## Aedes aegypti 5574929 (Eukaryotic translation initiation factor 2 subunit 2)

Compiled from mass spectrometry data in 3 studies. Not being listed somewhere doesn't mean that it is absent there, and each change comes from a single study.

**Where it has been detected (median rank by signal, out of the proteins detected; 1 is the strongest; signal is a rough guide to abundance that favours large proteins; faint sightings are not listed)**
* Aag-2 cells (Aedes aegypti with Chikungunya virus) | rank 390 of 1300 (1 study)
* Aag-2 cells | rank 420 of 1400 (1 study)
* midgut | rank 620 of 2900 (1 study)
* testis (Aedes aegypti with Wolbachia pipientis) | rank 850 of 2400 (1 study)

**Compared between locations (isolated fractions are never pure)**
* Aedes aegypti; early embryo vs testis: 3.3× lower (n=3)